== MSL1 MSL complex subunit 1 in Chlorocebus sabaeus ==

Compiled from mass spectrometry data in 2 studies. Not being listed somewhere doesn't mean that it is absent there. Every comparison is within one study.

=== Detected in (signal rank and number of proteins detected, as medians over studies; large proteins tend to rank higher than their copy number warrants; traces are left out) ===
- Vero E6 cells (Chlorocebus sabaeus with Severe acute respiratory syndrome coronavirus 2) [no. 3600 of 6100 (1 study)]
- Vero E6 cells [no. 3600 of 6100 (1 study)]
- COS-7 cells [no. 4600 of 7900 (1 study)]